Title: Oryctolagus cuniculus CSE1L – Exportin-2

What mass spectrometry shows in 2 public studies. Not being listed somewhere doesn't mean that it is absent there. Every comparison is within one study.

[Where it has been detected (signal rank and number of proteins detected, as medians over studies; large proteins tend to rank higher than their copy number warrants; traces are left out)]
heart left ventricle  no. 920 of 4300 (1 study)

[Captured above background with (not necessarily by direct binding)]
anti-DHFR immunoprecipitates from rabbit reticulocyte lysate containing in vitro synthesized DHFR | Atp5 presequence-DHFR pull-down vs DHFR alone | quantified only in Atp5-DHFR (n=3)
anti-DHFR immunoprecipitates from rabbit reticulocyte lysate containing in vitro synthesized DHFR | Su9 presequence-DHFR pull-down vs DHFR alone | quantified only in Su9-DHFR (n=3)